narZ (Respiratory nitrate reductase 2 alpha chain), Escherichia coli

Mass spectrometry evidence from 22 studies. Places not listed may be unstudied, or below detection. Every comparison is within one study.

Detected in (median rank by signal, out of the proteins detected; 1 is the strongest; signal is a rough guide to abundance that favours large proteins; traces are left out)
- biofilm; rank 700 of 2100 (2 studies, 670 to 720)
- cultured cells; rank 980 of 2200 (15 studies, middle half 620 to 1500)

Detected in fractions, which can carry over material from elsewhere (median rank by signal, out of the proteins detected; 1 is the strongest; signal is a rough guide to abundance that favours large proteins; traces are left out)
- colony biofilm, outer membrane and extracellular matrix; rank 170 of 610 (1 study)
- cultured cells, membrane vesicles, gradient fraction 4; rank 450 of 2000 (1 study)
- cultured cells, membrane vesicles, gradient fraction 3; rank 430 of 1600 (1 study)
- cultured cells, membrane vesicles, gradient fraction 5; rank 490 of 2000 (1 study)
- cultured cells, membrane vesicles, gradient fraction 6; rank 580 of 2000 (1 study)

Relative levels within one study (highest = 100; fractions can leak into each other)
- fractions of cultured cells: membrane vesicles, gradient fraction 4 100, membrane vesicles, gradient fraction 3 87, membrane vesicles, gradient fraction 5 82, membrane vesicles, gradient fraction 6 63, down to membrane vesicles, gradient fraction 8 32
- fractions of cultured cells: Tris/Triton X-100-soluble fraction 100, Tris/SDS-soluble fraction 14

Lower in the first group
- periplasmic hGH production (Hbp signal peptide) vs empty vector — Escherichia coli W3110 Δrha cells carrying a rhamnose-inducible expression vector, grown in LB — quantified only in empty vector (n=3)
- periplasmic hGH production (OmpA signal peptide) vs empty vector — Escherichia coli W3110 Δrha cells carrying a rhamnose-inducible expression vector, grown in LB — quantified only in empty vector (n=3)
- fur deletion vs wild type, anaerobic growth — uropathogenic Escherichia coli CFT073 cells grown in MOPS glucose minimal medium — 9.1-fold (n=3)
- fur ryhB double deletion vs wild type, anaerobic growth — uropathogenic Escherichia coli CFT073 cells grown in MOPS glucose minimal medium — 2.1-fold (n=3)
- fur ryhB double deletion vs wild type, aerobic growth — uropathogenic Escherichia coli CFT073 cells grown in MOPS glucose minimal medium — 2.2-fold (n=3)
- 90 min outgrowth vs stationary phase (0 min) — Escherichia coli K-12 cells growing in LB — 10-fold (n=2)
- hfq deletion vs wild type — Escherichia coli K-12 MG1655 cells grown in Gutnick minimal medium and nitrogen-starved for 24 h — 3.5-fold (n=3)
- lon E240K suppressor vs rnpA49 parent, both at 30 C — Escherichia coli K-12 MG1655 cultures — 1.7-fold (n=2)
- lon E240K suppressor vs rnpA49 parent, both at 40 C — Escherichia coli K-12 MG1655 cultures — 1.9-fold (n=2)

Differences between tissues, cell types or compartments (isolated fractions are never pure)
- Tris/Triton X-100-soluble fraction vs Tris-soluble fraction — Escherichia coli K-12 MG1655 cells grown in LB to early stationary phase — quantified only in Triton-soluble (n=3)